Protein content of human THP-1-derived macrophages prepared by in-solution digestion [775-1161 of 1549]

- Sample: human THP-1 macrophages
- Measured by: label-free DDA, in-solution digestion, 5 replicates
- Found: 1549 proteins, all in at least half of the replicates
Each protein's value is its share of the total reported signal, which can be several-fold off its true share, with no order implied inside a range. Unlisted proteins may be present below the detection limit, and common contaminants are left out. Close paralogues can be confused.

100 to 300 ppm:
Gene,Protein
AAK1,AP2-associated protein kinase 1
ABCE1,ATP-binding cassette sub-family E member 1
ABHD14B,Putative protein-lysine deacylase ABHD14B
ABI1,Abl interactor 1
ACAA2,"3-ketoacyl-CoA thiolase, mitochondrial"
ACADVL,"Very long-chain specific acyl-CoA dehydrogenase, mitochondrial"
ACAT2,"Acetyl-CoA acetyltransferase, cytosolic"
ACOT9,"Acyl-coenzyme A thioesterase 9, mitochondrial"
ACOX1,Peroxisomal acyl-coenzyme A oxidase 1
ACP1,Low molecular weight phosphotyrosine protein phosphatase
ACTL6A,Actin-like protein 6A
ADAR,Double-stranded RNA-specific adenosine deaminase
ADH5,Alcohol dehydrogenase class-3
ADK,Adenosine kinase
ADSL,Adenylosuccinate lyase
AGFG1,Arf-GAP domain and FG repeat-containing protein 1
AHSA1,Activator of 90 kDa heat shock protein ATPase homolog 1
AIF1,Allograft inflammatory factor 1
AIFM1,"Apoptosis-inducing factor 1, mitochondrial"
AIMP1,Aminoacyl tRNA synthase complex-interacting multifunctional protein 1
AIMP2,Aminoacyl tRNA synthase complex-interacting multifunctional protein 2
AIP,AH receptor-interacting protein
AK1,Adenylate kinase isoenzyme 1
AKR1A1,Aldo-keto reductase family 1 member A1
AKR1B1,Aldo-keto reductase family 1 member B1
ALDH16A1,Aldehyde dehydrogenase family 16 member A1
ALDH1L1,Cytosolic 10-formyltetrahydrofolate dehydrogenase
ANXA7,Annexin A7
AP1B1,AP-1 complex subunit beta-1
AP2B1,AP-2 complex subunit beta
APEH,Acylamino-acid-releasing enzyme
APOBR,Apolipoprotein B receptor
ARHGAP1,Rho GTPase-activating protein 1
ARHGEF1,Rho guanine nucleotide exchange factor 1
ARHGEF2,Rho guanine nucleotide exchange factor 2
ATG7,Ubiquitin-like modifier-activating enzyme ATG7
ATL3,Atlastin-3
ATP2B1,Plasma membrane calcium-transporting ATPase 1
ATP5F1C,"ATP synthase F(1) complex subunit gamma, mitochondrial"
ATP5F1D,"ATP synthase F(1) complex subunit delta, mitochondrial"
ATP5IF1,"ATPase inhibitor, mitochondrial"
ATP5MG,"ATP synthase F(0) complex subunit g, mitochondrial"
ATP5PB,"ATP synthase peripheral stalk subunit b, mitochondrial"
ATP6V1C1,V-type proton ATPase subunit C 1
BCLAF1,Bcl-2-associated transcription factor 1
BLMH,Bleomycin hydrolase
BROX,BRO1 domain-containing protein BROX
BUB3,Mitotic checkpoint protein BUB3
BZW1,eIF5-mimic protein 2
C5AR1,C5a anaphylatoxin chemotactic receptor 1
CALU,Calumenin
CAMK1,Calcium/calmodulin-dependent protein kinase type 1
CAPN1,Calpain-1 catalytic subunit
CAPRIN1,Caprin-1
CBX5,Chromobox protein homolog 5
CCAR2,Cell cycle and apoptosis regulator protein 2
CD276,CD276 antigen
CD59,CD59 glycoprotein
CELF1,CUGBP Elav-like family member 1
CELF2,CUGBP Elav-like family member 2
CHCHD2/CHCHD2P9,Coiled-coil-helix-coiled-coil-helix domain-containing protein 2
CHMP5,Charged multivesicular body protein 5
CHORDC1,Cysteine and histidine-rich domain-containing protein 1
CKB,Creatine kinase B-type
CLEC3B,Tetranectin
CNBP,CCHC-type zinc finger nucleic acid binding protein
CNN2,Calponin-2
CNP,"2',3'-cyclic-nucleotide 3'-phosphodiesterase"
COLGALT1,Procollagen galactosyltransferase 1
COPB2,Coatomer subunit beta'
COX20,"Cytochrome c oxidase assembly protein COX20, mitochondrial"
COX4I1,"Cytochrome c oxidase subunit 4 isoform 1, mitochondrial"
CPSF6,Cleavage and polyadenylation specificity factor subunit 6
CPT2,"Carnitine O-palmitoyltransferase 2, mitochondrial"
CRKL,Crk-like protein
CSDE1,Cold shock domain-containing protein E1
CSK,Tyrosine-protein kinase CSK
CSNK2B,Casein kinase II subunit beta
CSTB,Cystatin-B
CYB5B,Cytochrome b5 type B
CYBA,Cytochrome b-245 light chain
CYCS,Cytochrome c
CYFIP1,Cytoplasmic FMR1-interacting protein 1
DARS1,"Aspartate--tRNA ligase, cytoplasmic"
DCTN2,Dynactin subunit 2
DDB1,DNA damage-binding protein 1
DDX1,ATP-dependent RNA helicase DDX1
DDX21,Nucleolar RNA helicase 2
DDX6,Probable ATP-dependent RNA helicase DDX6
DHX15,ATP-dependent RNA helicase DHX15
DLST,"Dihydrolipoyllysine-residue succinyltransferase component of 2-oxoglutarate dehydrogenase complex, mitochondrial"
DNAJB11,DnaJ homolog subfamily B member 11
DNAJC3,DnaJ homolog subfamily C member 3
DNAJC7,DnaJ homolog subfamily C member 7
DNM1L,Dynamin-1-like protein
DNPH1,5-hydroxymethyl-dUMP N-hydrolase
DOCK10,Dedicator of cytokinesis protein 10
ECI1,"Enoyl-CoA delta isomerase 1, mitochondrial"
EFTUD2,116 kDa U5 small nuclear ribonucleoprotein component
EIF1AX,"Eukaryotic translation initiation factor 1A, X-chromosomal"
EIF3A,Eukaryotic translation initiation factor 3 subunit A
EIF3C/EIF3CL,Eukaryotic translation initiation factor 3 subunit C
EIF3E,Eukaryotic translation initiation factor 3 subunit E
EIF3F,Eukaryotic translation initiation factor 3 subunit F
EIF3J,Eukaryotic translation initiation factor 3 subunit J
EIF3K,Eukaryotic translation initiation factor 3 subunit K
EIF3M,Eukaryotic translation initiation factor 3 subunit M
EIF4A2,Eukaryotic initiation factor 4A-II
EIF4A3,Eukaryotic initiation factor 4A-III
EIF4G1,Eukaryotic translation initiation factor 4 gamma 1
EIF4G2,Eukaryotic translation initiation factor 4 gamma 2
ELOB,Elongin-B
EPB41L2,Band 4.1-like protein 2
ERMP1,Endoplasmic reticulum metallopeptidase 1
ESYT2,Extended synaptotagmin-2
ETF1,Eukaryotic peptide chain release factor subunit 1
FAH,Fumarylacetoacetase
FARSA,Phenylalanine--tRNA ligase alpha subunit
FARSB,Phenylalanine--tRNA ligase beta subunit
FBL,rRNA 2'-O-methyltransferase fibrillarin
FBP1,"Fructose-1,6-bisphosphatase 1"
FMNL1,Formin-like protein 1
FUBP3,Far upstream element-binding protein 3
G3BP2,Ras GTPase-activating protein-binding protein 2
GATM,"Glycine amidinotransferase, mitochondrial"
GBA1,Lysosomal acid glucosylceramidase
GBE1,"1,4-alpha-glucan-branching enzyme"
GET3,ATPase GET3
GFM1,"Elongation factor G, mitochondrial"
GGCT,Gamma-glutamylcyclotransferase
GLIPR2,Golgi-associated plant pathogenesis-related protein 1
GLRX,Glutaredoxin-1
GMPS,GMP synthase [glutamine-hydrolyzing]
GNPDA1,Glucosamine-6-phosphate deaminase 1
GOT2,"Aspartate aminotransferase, mitochondrial"
GPC4,Glypican-4
GRB2,Growth factor receptor-bound protein 2
GRHPR,Glyoxylate reductase/hydroxypyruvate reductase
GRIPAP1,GRIP1-associated protein 1
GSS,Glutathione synthetase
GSTK1,Glutathione S-transferase kappa 1
H1-10,Histone H1.10
HAGH,"Hydroxyacylglutathione hydrolase, mitochondrial"
HARS1,"Histidine--tRNA ligase, cytoplasmic"
HDLBP,Vigilin
HEXA,Beta-hexosaminidase
HK1,Hexokinase-1
HMOX1,Heme oxygenase 1
HNMT,Histamine N-methyltransferase
HNRNPUL2,Heterogeneous nuclear ribonucleoprotein U-like protein 2
HP1BP3,Heterochromatin protein 1-binding protein 3
HPRT1,Hypoxanthine-guanine phosphoribosyltransferase
HSD17B12,Very-long-chain 3-oxoacyl-CoA reductase
HYPK,Huntingtin-interacting protein K
IDI1,Isopentenyl-diphosphate Delta-isomerase 1
IGF2R,Cation-independent mannose-6-phosphate receptor
IL1RN,Interleukin-1 receptor antagonist protein
ILK,Scaffold protein ILK
IPO4,Importin-4
IPO7,Importin-7
ISOC2,Isochorismatase domain-containing protein 2
IST1,IST1 homolog
ITGAM,Integrin alpha-M
ITGAV,Integrin alpha-V
ITGB7,Integrin beta-7
IVD,"Isovaleryl-CoA dehydrogenase, mitochondrial"
KARS1,Lysine--tRNA ligase
LACC1,Purine nucleoside phosphorylase LACC1
LACTB,"Serine beta-lactamase-like protein LACTB, mitochondrial"
LACTB2,Endoribonuclease LACTB2
LAMTOR2,Ragulator complex protein LAMTOR2
LBR,Delta(14)-sterol reductase LBR
LIMS1,LIM and senescent cell antigen-like-containing domain protein 1
LMAN1,Protein ERGIC-53
LMNB2,Lamin-B2
LPL,Lipoprotein lipase
LPP,Lipoma-preferred partner
LPXN,Leupaxin
LRRFIP1,Leucine-rich repeat flightless-interacting protein 1
LSM12,Protein LSM12
LSM2,U6 snRNA-associated Sm-like protein LSm2
LSM3,U6 snRNA-associated Sm-like protein LSm3
LSM7,U6 snRNA-associated Sm-like protein LSm7
LUC7L2,Putative RNA-binding protein Luc7-like 2
LYN,Tyrosine-protein kinase Lyn
M6PR,Cation-dependent mannose-6-phosphate receptor
MANF,Mesencephalic astrocyte-derived neurotrophic factor
MAPK1,Mitogen-activated protein kinase 1
MAPK14,Mitogen-activated protein kinase 14
MAT2B,Methionine adenosyltransferase 2 subunit beta
MBNL1/MBNL2,Muscleblind-like protein 1
METAP1,Methionine aminopeptidase 1
MICAL1,[F-actin]-monooxygenase MICAL1
MICOS13,MICOS complex subunit MIC13
MLEC,Malectin
MMP14,Matrix metalloproteinase-14
MSR1,Macrophage scavenger receptor types I and II
MSRA,Mitochondrial peptide methionine sulfoxide reductase
MTCH2,Mitochondrial carrier homolog 2
MTDH,Protein LYRIC
MTHFD2,"Bifunctional methylenetetrahydrofolate dehydrogenase/cyclohydrolase, mitochondrial"
MTSS1,Protein MTSS 1
MYO1E,Unconventional myosin-Ie
NAA10,N-alpha-acetyltransferase 10
NAGA,Alpha-N-acetylgalactosaminidase
NAP1L4,Nucleosome assembly protein 1-like 4
NASP,Nuclear autoantigenic sperm protein
NCSTN,Nicastrin
NDUFA10,"NADH dehydrogenase [ubiquinone] 1 alpha subcomplex subunit 10, mitochondrial"
NDUFA5,NADH dehydrogenase [ubiquinone] 1 alpha subcomplex subunit 5
NDUFB10,NADH dehydrogenase [ubiquinone] 1 beta subcomplex subunit 10
NECAP2,Adaptin ear-binding coat-associated protein 2
NFKB2,Nuclear factor NF-kappa-B p100 subunit
NIT2,Omega-amidase NIT2
NNT,"NAD(P) transhydrogenase, mitochondrial"
NPEPPS,Puromycin-sensitive aminopeptidase
NRAS,GTPase NRas
NRP1,Neuropilin-1
NSUN2,RNA cytosine C(5)-methyltransferase NSUN2
NUCB2,Nucleobindin-2
NUDT2,Bis(5'-nucleosyl)-tetraphosphatase [asymmetrical]
NUDT21,Cleavage and polyadenylation specificity factor subunit 5
NUMB,Protein numb homolog
NUP62,Nuclear pore glycoprotein p62
OGDH,2-oxoglutarate dehydrogenase complex component E1
P3H1,Prolyl 3-hydroxylase 1
PABPN1,Polyadenylate-binding protein 2
PAPSS1,Bifunctional 3'-phosphoadenosine 5'-phosphosulfate synthase 1
PARP1,Poly [ADP-ribose] polymerase 1
PARVG,Gamma-parvin
PBDC1,Protein PBDC1
PDCD5,Programmed cell death protein 5
PDCD6,Programmed cell death protein 6
PDHA1,"Pyruvate dehydrogenase E1 component subunit alpha, somatic form, mitochondrial"
PDHB,"Pyruvate dehydrogenase E1 component subunit beta, mitochondrial"
PDLIM5,PDZ and LIM domain protein 5
PFDN1,Prefoldin subunit 1
PFDN5,Prefoldin subunit 5
PGP,Glycerol-3-phosphate phosphatase
PHB2,Prohibitin-2
PICALM,Phosphatidylinositol-binding clathrin assembly protein
PINLYP,phospholipase A2 inhibitor and Ly6/PLAUR domain-containing protein
PIP4K2A,Phosphatidylinositol 5-phosphate 4-kinase type-2 alpha
PITPNB,Phosphatidylinositol transfer protein beta isoform
PLEC,Plectin
PLEKHO2,Pleckstrin homology domain-containing family O member 2
PLOD3,Multifunctional procollagen lysine hydroxylase and glycosyltransferase LH3
PLPBP,Pyridoxal phosphate homeostasis protein
PMPCB,Mitochondrial-processing peptidase subunit beta
POR,NADPH--cytochrome P450 reductase
PPCS,Phosphopantothenate--cysteine ligase
PPP1CB,Serine/threonine-protein phosphatase PP1-beta catalytic subunit
PPP1R14B,Protein phosphatase 1 regulatory subunit 14B
PPP1R7,Protein phosphatase 1 regulatory subunit 7
PPP6C,Serine/threonine-protein phosphatase 6 catalytic subunit
PPP6R1,Serine/threonine-protein phosphatase 6 regulatory subunit 1
PRCP,Lysosomal Pro-X carboxypeptidase
PRKAR1A,cAMP-dependent protein kinase type I-alpha regulatory subunit
PRKAR2A,cAMP-dependent protein kinase type II-alpha regulatory subunit
PRKDC,DNA-dependent protein kinase catalytic subunit
PRPF8,Pre-mRNA-processing-splicing factor 8
PSMB3,Proteasome subunit beta type-3
PSMB7,Proteasome subunit beta type-7
PSMB9,Proteasome subunit beta type-9
PSMD12,26S proteasome non-ATPase regulatory subunit 12
PSMD14,26S proteasome non-ATPase regulatory subunit 14
PSMD3,26S proteasome non-ATPase regulatory subunit 3
PSMD6,26S proteasome non-ATPase regulatory subunit 6
PSMD8,26S proteasome non-ATPase regulatory subunit 8
PSME3,Proteasome activator complex subunit 3
PTK2B,Protein-tyrosine kinase 2-beta
PTPN12,Tyrosine-protein phosphatase non-receptor type 12
PXN,Paxillin
PYGB,"Glycogen phosphorylase, brain form"
QARS1,Glutamine--tRNA ligase
RAB13,Ras-related protein Rab-13
RAB18,Ras-related protein Rab-18
RAB31,Ras-related protein Rab-31
RAB35,Ras-related protein Rab-35
RAB5A,Ras-related protein Rab-5A
RAB8A,Ras-related protein Rab-8A
RAB8B,Ras-related protein Rab-8B
RALB,Ras-related protein Ral-B
RAP1A,Ras-related protein Rap-1A
RAP2B,Ras-related protein Rap-2b
RCN1,Reticulocalbin-1
RDX,Radixin
RGS10,Regulator of G-protein signaling 10
RO60,RNA-binding protein RO60
RPE,Ribulose-phosphate 3-epimerase
RPL34,Large ribosomal subunit protein eL34
RPL35,Large ribosomal subunit protein uL29
RTCB,RNA-splicing ligase RtcB homolog
RUFY1,RUN and FYVE domain-containing protein 1
RUVBL2,RuvB-like 2
SAE1,SUMO-activating enzyme subunit 1
SARNP,SAP domain-containing ribonucleoprotein
SCAMP3,Secretory carrier-associated membrane protein 3
SCCPDH,Saccharopine dehydrogenase-like oxidoreductase
SEC13,Protein SEC13 homolog
SEC23B,Protein transport protein Sec23B
SEC61A1,Protein transport protein Sec61 subunit alpha isoform 1
SEPTIN11,Septin-11
SERPINB8,Serpin B8
SF1,Splicing factor 1
SF3B1,Splicing factor 3B subunit 1
SF3B2,Splicing factor 3B subunit 2
SF3B3,Splicing factor 3B subunit 3
SF3B5,Splicing factor 3B subunit 5
SF3B6,Splicing factor 3B subunit 6
SH3BP1/BARGIN,SH3 domain-binding protein 1
SIRPA/SIRPB1,Tyrosine-protein phosphatase non-receptor type substrate 1
SLAMF8,SLAM family member 8
SLC25A10,Mitochondrial dicarboxylate carrier
SLC25A24,Mitochondrial adenyl nucleotide antiporter SLC25A24
SLC2A1,"Solute carrier family 2, facilitated glucose transporter member 1"
SLIRP,"SRA stem-loop-interacting RNA-binding protein, mitochondrial"
SMAP,Small acidic protein
SMS,Spermine synthase
SNAP23,Synaptosomal-associated protein 23
SNRPA,U1 small nuclear ribonucleoprotein A
SNRPF,Small nuclear ribonucleoprotein F
SNX12,Sorting nexin-12
SPAG9,C-Jun-amino-terminal kinase-interacting protein 4
SPCS1,Signal peptidase complex subunit 1
SPP1,Osteopontin
SRM,Spermidine synthase
SRP19,Signal recognition particle 19 kDa protein
SRP68,Signal recognition particle subunit SRP68
SRPRA,Signal recognition particle receptor subunit alpha
SRRM2,Serine/arginine repetitive matrix protein 2
STT3A,Dolichyl-diphosphooligosaccharide--protein glycosyltransferase subunit STT3A
STX4,Syntaxin-4
STXBP2,Syntaxin-binding protein 2
STXBP3,Syntaxin-binding protein 3
SUCLG2,"Succinate--CoA ligase [GDP-forming] subunit beta, mitochondrial"
SUGT1,Protein SGT1 homolog
SULT1A1/SULT1A2,Sulfotransferase 1A1
TARS1,"Threonine--tRNA ligase 1, cytoplasmic"
TBL2,Transducin beta-like protein 2
TGFB1,Transforming growth factor beta-1 proprotein
TIMM13,Mitochondrial import inner membrane translocase subunit Tim13
TIMM9,Mitochondrial import inner membrane translocase subunit Tim9
TM9SF3,Transmembrane 9 superfamily member 3
TMED7,Transmembrane emp24 domain-containing protein 7
TMEM109,Voltage-gated monoatomic cation channel TMEM109
TMEM43,Transmembrane protein 43
TMOD3,Tropomodulin-3
TMPO,"Lamina-associated polypeptide 2, isoforms beta/gamma"
TMT1B,Thiol S-methyltransferase TMT1B
TNPO1,Transportin-1
TOM1,Target of Myb1 membrane trafficking protein
TOMM70,Mitochondrial import receptor subunit TOM70
TOR1AIP1,Torsin-1A-interacting protein 1
TPP2,Tripeptidyl-peptidase 2
TRA2A,Transformer-2 protein homolog alpha
TRAPPC3,Trafficking protein particle complex subunit 3
TSN,Translin
TXN2,"Thioredoxin, mitochondrial"
TXNDC17,Thioredoxin domain-containing protein 17
U2AF2,Splicing factor U2AF 65 kDa subunit
UBA2,SUMO-activating enzyme subunit 2
UBE2G2,Ubiquitin-conjugating enzyme E2 G2
UBE2K,Ubiquitin-conjugating enzyme E2 K
UBE2M,NEDD8-conjugating enzyme Ubc12
UCHL3,Ubiquitin carboxyl-terminal hydrolase isozyme L3
UFC1,Ubiquitin-fold modifier-conjugating enzyme 1
UFM1,Ubiquitin-fold modifier 1
UGDH,UDP-glucose 6-dehydrogenase
UGGT1,UDP-glucose:glycoprotein glucosyltransferase 1
UGP2,UTP--glucose-1-phosphate uridylyltransferase
UQCRFS1/UQCRFS1P1,"Cytochrome b-c1 complex subunit Rieske, mitochondrial"
USO1,General vesicular transport factor p115
USP14,Ubiquitin carboxyl-terminal hydrolase 14
VAC14,Protein VAC14 homolog
VAMP8,Vesicle-associated membrane protein 8
VAPB,Vesicle-associated membrane protein-associated protein B/C
VPS29,Vacuolar protein sorting-associated protein 29
VPS35,Vacuolar protein sorting-associated protein 35
VPS4B,Vacuolar protein sorting-associated protein 4B
WASF2,Actin-binding protein WASF2
WDFY4,WD repeat- and FYVE domain-containing protein 4
WDR26,WD repeat-containing protein 26
WDR77,Methylosome protein WDR77
XPNPEP1,Xaa-Pro aminopeptidase 1
XPO1,Exportin-1
YWHAH,14-3-3 protein eta